== Proteins differing between horse deep digital flexor and common digital extensor tendons (1 to 191 of 383) ==

This comparison sets the deep digital flexor tendon from the back of the horse's limb against the common digital extensor tendon from the front, in the same young and old horses. The flexor bears much higher loads and is compressed where it passes around sesamoid bones. The extensor is a low-load positional tendon lying just under the skin.

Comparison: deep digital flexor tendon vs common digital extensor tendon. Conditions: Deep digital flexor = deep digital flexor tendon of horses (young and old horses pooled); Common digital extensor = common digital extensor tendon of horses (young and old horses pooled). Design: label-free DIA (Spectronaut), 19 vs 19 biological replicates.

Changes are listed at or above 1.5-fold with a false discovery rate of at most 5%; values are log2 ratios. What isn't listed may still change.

Of 4011 proteins tested, 266 were higher and 117 lower in “Deep digital flexor” than in “Common digital extensor”.

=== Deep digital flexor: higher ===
Symbol	Accession	Protein	Log2 ratio	Replicates agreeing	q
HAPLN1	Q28381	Hyaluronan and proteoglycan link protein 1	+5.0	19/19	7e-12
ACAN	F7C3C6	Aggrecan	+4.8	19/19	3e-10
TNN	A0A3Q2HBM3	Tenascin N	+3.7	4/4	0.0004
S100A1	A0A9L0R819	Protein S100	+3.5	18/18	4e-10
PCOLCE2	A0A9L0S491	Procollagen C-endopeptidase enhancer 2	+3.4	19/19	6e-11
PLA2G2A	A0A9L0RFD9	Phospholipase A2	+2.8	7/7	0.0003
TIMP3	Q9TUL9	Metalloproteinase inhibitor 3	+2.8	18/18	4e-10
CHAD	A0A9L0TS53	Chondroadherin	+2.8	17/17	4e-07
AQP3	F6TFP8	Aquaporin-3	+2.7	15/15	9e-07
FN1	Q28377	Fibronectin	+2.6	19/19	4e-12
HHIPL2	F6TAH8	HHIP like 2	+2.6	17/17	5e-09
CHI3L1	A0A3Q2HY77	Chitinase-3-like protein 1	+2.6	3/3	0.0007
EMILIN1	A0A9L0SFM0	Elastin microfibril interfacer 1	+2.5	19/19	1e-14
THBS1	F6YR34	Thrombospondin 1	+2.5	19/19	1e-09
APOC3	P0DN28	Apolipoprotein C-III	+2.4	16/16	5e-08
THBS4	F7E0P3	Thrombospondin 4	+2.4	19/19	4e-10
VCAN	A0A5F5Q0F6	Versican	+2.3	19/19	5e-09
MELTF	F7DGD6	Melanotransferrin	+2.2	6/7	0.01
AQP1	F6WM25	Aquaporin-1	+2.2	19/19	6e-13
LECT2	A0A3Q2HHG3	Leukocyte cell derived chemotaxin 2	+2.1	14/14	4e-07
CD55	F6XBQ7	Sushi domain-containing protein	+2.0	18/18	6e-08
S100A6	O77691	Protein S100-A6	+1.9	18/19	5e-08
EDIL3	F6VKK6	EGF like repeats and discoidin domains 3	+1.9	18/18	5e-09
CMKLR1	A0A9L0TNB6	Chemerin-like receptor 1	+1.8	11/11	6e-08
THSD4	A0A9L0TSH2	Thrombospondin type 1 domain containing 4	+1.8	5/5	0.0005
SLC1A5	F7AIP7	Amino acid transporter	+1.8	16/16	1e-07
CLU	Q29482	Clusterin	+1.8	19/19	2e-08
CD99	A0A3Q2H7B1	CD99 molecule (Xg blood group)	+1.8	13/13	3e-06
CHST14	A0A9L0RP34	Carbohydrate sulfotransferase	+1.8	4/4	0.0004
MXRA5	F6PJV0	Matrix remodeling associated 5	+1.8	19/19	5e-08
MFRP	F6RR40	Membrane frizzled-related protein	+1.7	19/19	4e-08
PAPSS2	F6RYZ0	3'-phosphoadenosine 5'-phosphosulfate synthase 2	+1.7	3/3	0.007
BST1	A0A3Q2HQB5	ADP-ribosyl cyclase/cyclic ADP-ribose hydrolase	+1.7	16/16	2e-05
TM4SF1	F7A891	Transmembrane 4 L six family member 1	+1.7	18/18	4e-07
SPP2	F7DIX7	Secreted phosphoprotein 24	+1.7	17/17	4e-10
CFP	F6SP74	Complement factor properdin	+1.7	16/16	8e-09
A0A9L0SX36	A0A9L0SX36	Uncharacterized protein	+1.7	3/3	0.005
SLC1A4	A0A9L0T4X2	Amino acid transporter	+1.6	19/19	4e-10
MFGE8	F7B0S3	Milk fat globule EGF and factor V/VIII domain containing	+1.6	19/19	2e-08
CRP	F6PZG1	Pentraxin family member	+1.6	3/3	0.004
CPSF4	A0A3Q2H6W1	Cleavage and polyadenylation specificity factor subunit 4	+1.6	2/2	0.03
VTN	F6V881	Vitronectin	+1.6	19/19	3e-07
LYZ	F7CU94	lysozyme	+1.6	19/19	7e-08
A0A3Q2I854	A0A3Q2I854	IF rod domain-containing protein	+1.6	14/14	8e-06
F9	F6RFT9	Coagulation factor IX	+1.6	17/18	6e-07
TGM2	F7DA17	Protein-glutamine gamma-glutamyltransferase 2	+1.5	16/16	5e-08
SLC2A1	A0A9L0SP20	Solute carrier family 2 member 1	+1.5	16/16	2e-05
DAP	A0A3Q2H9A8	Death associated protein	+1.5	18/18	7e-07
RPL7	A0A3Q2IA43	Large ribosomal subunit protein uL30	+1.5	17/19	3e-05
NPNT	A0A5F5PK41	Nephronectin	+1.5	6/6	0.0005
EMP3	A0A9L0R5R9	Epithelial membrane protein 3	+1.5	18/18	1e-09
HHIPL1	F6SQN2	HHIP like 1	+1.5	9/9	2e-05
C1QC	A0A3B0ITF5	Adiponectin B	+1.5	19/19	5e-09
LAMA2	F6R9F5	Laminin subunit alpha 2	+1.4	17/17	2e-08
BCAT1	A0A9L0RFD1	Branched-chain-amino-acid aminotransferase	+1.4	16/17	8e-06
APOA2	A0A9L0R4P3	Apolipoprotein A-II	+1.4	17/19	2e-05
RARRES2	F7C5F1	Retinoic acid receptor responder protein 2	+1.4	11/11	3e-06
SRPX2	A0A9L0SQ46	Sushi repeat-containing protein SRPX2	+1.4	19/19	4e-08
LOC100068447	A0A9L0RM79	Ig-like domain-containing protein	+1.4	7/7	0.0005
GALE	F6SUZ2	UDP-glucose 4-epimerase	+1.4	17/17	9e-07
ITIH2	F7DAF6	Inter-alpha-trypsin inhibitor heavy chain 2	+1.4	19/19	8e-07
SAA1	P19857	Serum amyloid A protein	+1.4	8/9	0.001
MATN4	F6SAI2	Matrilin 4	+1.4	16/19	0.0002
SLC4A1	Q2Z1P9	Anion exchange protein	+1.4	19/19	6e-08
MYADM	F7D6J0	Myeloid associated differentiation marker	+1.4	19/19	1e-08
COX7A2	A0A9L0RJM5	Cytochrome c oxidase subunit 7A2, mitochondrial	+1.4	13/13	2e-06
RTN1	A0A9L0THI0	Reticulon	+1.4	9/9	0.0002
FBLN2	F6YCN2	Fibulin 2	+1.3	19/19	3e-09
MMP19	A0A9L0TG68	Matrix metallopeptidase 19	+1.3	7/9	0.008
ANG	Q5VI84	Angiogenin	+1.3	3/3	0.02
SERPINE2	A0A9L0RT01	Serpin family E member 2	+1.3	15/19	0.0004
A0A3Q2HCA2	A0A3Q2HCA2	Interleukin 17D	+1.3	14/15	4e-05
ANK1	A0A3Q2H0W2	Ankyrin 1	+1.3	19/19	2e-07
SLC29A1	A0A3Q2HRQ8	Solute carrier family 29 member 1	+1.3	19/19	8e-10
SNCA	F6U044	Alpha-synuclein	+1.3	18/19	9e-07
C11H17orf58	A0A9L0SKZ5	Chromosome 11 C17orf58 homolog	+1.3	5/6	0.01
WNT11	A0A9L0SLT7	Protein Wnt	+1.3	10/10	0.002
CCL16	A0A9L0RAR0	C-C motif chemokine	+1.3	4/4	0.002
SPTA1	F6ZK25	Spectrin alpha, erythrocytic 1	+1.2	15/15	5e-06
SPTB	A0A3Q2HTV6	Spectrin beta chain	+1.2	14/14	2e-06
HTRA1	A0A3Q2H9Q8	HtrA serine peptidase 1	+1.2	19/19	9e-07
APOB	A0A3Q2HRX3	Apolipoprotein B	+1.2	19/19	2e-07
ITIH1	A0A9L0S1S1	Inter-alpha-trypsin inhibitor heavy chain H1	+1.2	19/19	2e-06
MAMDC2	F6WBC8	MAM domain containing 2	+1.2	19/19	1e-05
RGCC	A0A9L0T3C2	Regulator of cell cycle	+1.2	3/3	0.01
FAM185A	A0A9L0SYA9	Family with sequence similarity 185 member A	+1.2	19/19	2e-08
ENPEP	F6XRR6	Aminopeptidase	+1.2	9/10	0.0001
CXCL12	A0A5F5Q038	Stromal cell-derived factor 1	+1.2	2/2	0.05
VIT	F6QP96	Vitrin	+1.2	19/19	9e-07
LOC100068926	F6RF57	Globin B1	+1.2	18/18	0.0001
S100A9	A0A9L0SP56	Protein S100-A9	+1.2	8/9	0.009
KRT2	F7BP93	IF rod domain-containing protein	+1.2	17/18	4e-05
CD58	A0A9L0THG8	Ig-like domain-containing protein	+1.1	18/18	1e-07
LOC100061639	A0A3Q2KQ89	Butyrophilin-like protein 10	+1.1	4/5	0.03
CNN1	A0A9L0TJJ7	Calponin	+1.1	17/19	1e-05

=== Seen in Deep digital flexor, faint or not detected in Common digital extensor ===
Symbol	Accession	Protein name	Replicates detected
CLEC3A	F7CAX0	C-type lectin domain family 3 member A	18/19

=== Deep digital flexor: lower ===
Gene name	Accession	Name	Log2 ratio	Replicates agreeing	q
KERA	A0A9L0S694	Keratocan	-3.2	19/19	1e-07
TNMD	Q95M14	Tenomodulin	-2.7	18/19	2e-06
ANGPTL7	F7DQI1	Angiopoietin like 7	-2.2	19/19	1e-07
MCM2	F7DDB3	DNA replication licensing factor MCM2	-2.2	2/2	0.02
OLFML1	F6QLR9	Olfactomedin like 1	-2.1	19/19	2e-11
EFEMP1	F6PVG3	EGF containing fibulin extracellular matrix protein 1	-1.8	19/19	1e-11
MMP3	Q28397	Stromelysin-1	-1.7	19/19	1e-08
IL33	A0A5F5PWL7	Interleukin-33	-1.6	4/4	0.0007
A0A3Q2GWR7	A0A3Q2GWR7	Actin gamma 1	-1.6	8/8	3e-05
MFAP4	A0A3Q2HNH0	Microfibril associated protein 4	-1.5	19/19	8e-07
OLFML3	A0A5F5PWX1	Olfactomedin like 3	-1.5	19/19	1e-09
TUBAL3	A0A3Q2HWX0	Tubulin alpha chain	-1.4	3/3	0.04
SFRP4	A0A9L0R7M7	Secreted frizzled related protein 4	-1.4	17/19	5e-06
DCN	O46542	Decorin	-1.4	17/19	2e-06
ADAM15	A0A5F5PT72	ADAM metallopeptidase domain 15	-1.4	7/7	0.002
H3-3A	A0A9R1SHG0	Histone H3	-1.4	14/19	0.01
TIMP1	O02722	Metalloproteinase inhibitor 1	-1.3	15/16	3e-05
FMOD	A0A9L0QXV6	Fibromodulin	-1.3	17/19	2e-05
IL34	A0A9L0T9G7	Interleukin 34	-1.2	16/19	0.0004
RET	A0A3Q2I505	Ret proto-onco	-1.2	5/5	0.005
DKK3	F6WE78	Dickkopf WNT signaling pathway inhibitor 3	-1.2	14/15	0.001
F11R	F7B6C3	Junctional adhesion molecule A	-1.2	18/18	3e-08
DPYSL4	F6RVP2	Dihydropyrimidinase like 4	-1.1	4/4	0.01
ASPN	A0A9L0SRJ6	Asporin	-1.1	18/19	2e-05
SCRN1	F6TY77	Secernin 1	-1.1	18/18	3e-09
LOC111769984	A0A9L0SGN5	Latherin	-1.1	8/10	0.03
CPXM2	A0A9L0TDV3	Carboxypeptidase X, M14 family member 2	-1.1	18/19	3e-05
LRRC15	F6SX57	Leucine rich repeat containing 15	-1.1	7/8	0.01
POSTN	F6Y0G5	Periostin	-1.0	17/19	0.0004
DCLK1	A0A3Q2IDI2	non-specific serine/threonine protein kinase	-1.0	19/19	4e-10
FBLIM1	A0A9L0TFF3	Filamin binding LIM protein 1	-1.0	19/19	4e-09
LRRN4CL	A0A9L0THZ9	LRRN4 C-terminal like	-1.0	17/17	1e-05
MMRN1	F7A1S2	Multimerin 1	-1.0	16/17	2e-05
GAS2	A0A3Q2H4D9	Growth arrest specific 2	-1.0	10/12	0.007
UCHL1	Q9GM50	Ubiquitin carboxyl-terminal hydrolase isozyme L1	-1.0	19/19	9e-06
A0A3Q2HY39	A0A3Q2HY39	Ig-like domain-containing protein	-1.0	9/11	0.04
COL12A1	A0A3Q2HPX3	Collagen type XII alpha 1 chain	-0.9	16/19	0.0003
ARGLU1	F6QJW2	Arginine and glutamate rich 1	-0.9	6/6	0.006
VAT1L	F7BQE9	Vesicle amine transport 1 like	-0.9	4/4	0.04
LOC102148009	A0A5F5PYB0	Sulfotransferase	-0.9	15/18	0.0003
C1QTNF3	A0A3Q2I128	C1q and TNF related 3	-0.9	16/18	0.003
DSC3	A0A9L0T782	Desmocollin 3	-0.9	3/3	0.02
OMD	F6ZRQ3	Osteomodulin	-0.9	11/15	0.01
MGST3	F6Z037	Microsomal glutathione S-transferase 3	-0.9	19/19	4e-07
SMOC2	A0A9L0SNT1	SPARC related modular calcium binding 2	-0.9	15/17	0.0008
ALB	A0A3Q2I2E9	Albumin	-0.9	16/19	0.004
MACROH2A1	A0A3Q2HWE7	MacroH2A.1 histone	-0.9	14/19	0.02
NPC2	A0A3Q2GUW1	NPC intracellular cholesterol transporter 2	-0.9	19/19	5e-06
CNBP	F6YF95	CCHC-type zinc finger nucleic acid binding protein	-0.8	18/19	0.0006
PODN	A0A9L0TSA6	Podocan	-0.8	18/19	9e-06
ENO2	A0A3Q2IB37	phosphopyruvate hydratase	-0.8	18/18	2e-07
FBL	F6TIM4	Fibrillarin	-0.8	15/19	0.0003
RNH1	A0A9L0RHB7	Ribonuclease/angiogenin inhibitor 1	-0.8	19/19	1e-08
COMT	A0A5F5PGW8	catechol O-methyltransferase	-0.8	14/16	0.001
PYROXD2	A0A9L0S3T6	Pyridine nucleotide-disulfide oxidoreductase domain-containing protein 2	-0.8	5/5	0.04
PAMR1	A0A3Q2I5J2	Inactive serine protease PAMR1	-0.8	8/9	0.009
GM2A	Q3S4D6	GM2 activator protein	-0.8	17/19	5e-05
OGN	A0A9L0RCU7	Mimecan	-0.8	17/19	0.0001
GLUL	F6TAZ0	Glutamine synthetase	-0.8	17/17	3e-07
FSTL1	A0A3Q2H4E8	Follistatin-related protein 1	-0.8	18/18	1e-05
UBE2R2	A0A3Q2HGB6	Ubiquitin conjugating enzyme E2 R2	-0.8	3/3	0.03
CRABP2	A0A9L0SCB7	Cellular retinoic acid-binding protein 2	-0.8	16/18	0.002
NCL	F6X3K0	Nucleolin	-0.8	16/19	0.002
LOC100070528	A0A452GEP5	NADP-dependent oxidoreductase domain-containing protein	-0.8	6/7	0.02
DAZAP1	F6VE09	DAZ associated protein 1	-0.8	17/18	4e-05
CNN2	A0A3Q2HEE5	Calponin	-0.8	19/19	6e-09
LOC102150150	A0A3Q2H088	Ig-like domain-containing protein	-0.8	17/19	6e-05
ME2	A0A9L0S922	Malic enzyme	-0.8	17/18	0.0003
RAB27B	A0A9L0RNJ4	small monomeric GTPase	-0.7	17/19	4e-06
SERPINB6	A0A9L0SEM8	Serpin B6	-0.7	19/19	2e-08
NUDT4	F7A2L7	diphosphoinositol-polyphosphate diphosphatase	-0.7	19/19	2e-07
PI16	F6QXQ3	Peptidase inhibitor 16	-0.7	16/19	0.0001
CTSC	A0A3Q2LHV6	Dipeptidyl peptidase 1	-0.7	18/19	3e-05
RECK	A0A9L0R1M0	Reversion inducing cysteine rich protein with kazal motifs	-0.7	15/18	0.0004
MFF	F6SLK8	Mitochondrial fission factor	-0.7	4/4	0.04
TRIP6	A0A9L0SGS8	Thyroid hormone receptor interactor 6	-0.7	18/18	8e-07
PRKAR2B	A0A9L0TB81	Protein kinase cAMP-dependent type II regulatory subunit beta	-0.7	19/19	5e-08
AGA	A0A5F5PLI4	Aspartylglucosaminidase	-0.7	16/19	0.001
TF	P27425	Serotransferrin	-0.7	16/19	0.03
MRC2	F6SEM5	Mannose receptor C type 2	-0.7	16/19	0.0005
LOC100051065	A0A3Q2LAR7	Carboxylic ester hydrolase	-0.7	14/19	0.002
ITGA11	A0A3Q2HXW0	Integrin subunit alpha 11	-0.7	6/7	0.01
PAM	A0A5F5PQU7	Peptidylglycine alpha-amidating monooxygenase	-0.7	13/15	0.0007
FKBP9	F7CXW7	peptidylprolyl isomerase	-0.7	15/19	0.006
IFI30	F7BN14	IFI30 lysosomal thiol reductase	-0.7	14/18	0.003
TXNDC15	A0A9L0RTW1	Thioredoxin domain containing 15	-0.7	6/6	0.02
ECM1	F6QYS3	Extracellular matrix protein 1	-0.7	16/19	0.003
BTD	A0A9L0SSE8	Biotinidase	-0.7	14/16	0.001
QPCT	F6W773	Glutaminyl-peptide cyclotransferase	-0.7	9/10	0.003
PPP1CA	F6R8R0	Serine/threonine-protein phosphatase	-0.7	19/19	2e-08
LOC100061454	A0A3Q2GWW8	carbonyl reductase (NADPH)	-0.7	15/16	0.0005
MDP1	F7AA29	Magnesium dependent phosphatase 1	-0.7	8/11	0.02
GPX4	A0A9L0SC65	Glutathione peroxidase	-0.7	17/19	1e-05
UAP1L1	A0A3Q2GW03	UDP-N-acetylglucosamine pyrophosphorylase 1 like 1	-0.7	18/19	0.0002
PTPRK	F7C3J0	protein-tyrosine-phosphatase	-0.6	6/7	0.05

The flexor is richer in cartilage-type matrix: aggrecan, hyaluronan and proteoglycan link protein 1, chondroadherin and CLEC3A. This fits the fibrocartilaginous regions found in compressed tendons. The extensor has more tenomodulin, keratocan and angiopoietin-like 7, proteins typical of tensional tendon, and superficial digital flexor tendon shows much of the same pattern.